**nol-10 (NucleOLar protein), Caenorhabditis elegans [Q19974]**

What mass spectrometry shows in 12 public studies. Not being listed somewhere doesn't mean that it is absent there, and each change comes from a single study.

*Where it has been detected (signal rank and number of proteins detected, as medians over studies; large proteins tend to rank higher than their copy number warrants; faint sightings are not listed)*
  gonad [#860 of 2500 (1 study)]
  young adult [#1700 of 5400 (1 study)]
  whole animal [#2200 of 5000 (3 studies, 1900 to 2400)]
  whole body [#2800 of 5100 (3 studies, 2600 to 3500)]
  whole organism [#2800 of 4500 (2 studies, 2200 to 3400)]

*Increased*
  added Hsp16.2 vs no added chaperone — insoluble fraction of lysate from non-synchronized hsp-17 deletion Caenorhabditis elegans heated at 37 °C — quantified only in plus Hsp16.2 (n=4)
  ncl-1 RNAi vs control RNAi at adult day 2 — whole adult Caenorhabditis elegans worms fed E. coli HT115 — 1.7× (n=5)
  ncl-1 RNAi vs control RNAi at adult day 6 — whole adult Caenorhabditis elegans worms fed E. coli HT115 — 2.6× (n=5)
  ncl-1 RNAi vs control RNAi at adult day 12 — whole adult Caenorhabditis elegans worms fed E. coli HT115 — 2.9× (n=5)

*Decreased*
  day 6 vs day 0, wild type — insoluble protein aggregates from Caenorhabditis elegans — 2.5× (n=3)
  ufd-3 mutant vs wild type — whole Caenorhabditis elegans worms — 1.6× (n=3)
  adult day 12 vs adult day 2, both control RNAi — whole adult Caenorhabditis elegans worms fed E. coli HT115 — 1.8× (n=5)
  cisplatin (300 ug/ml, 6 h) vs untreated — 1-day-old adult Caenorhabditis elegans wild-type worms — 1.3× (n=4)

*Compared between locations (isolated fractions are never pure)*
  gonad vs intestine, tissue pooled from five worms — Caenorhabditis elegans — 12× higher (n=4)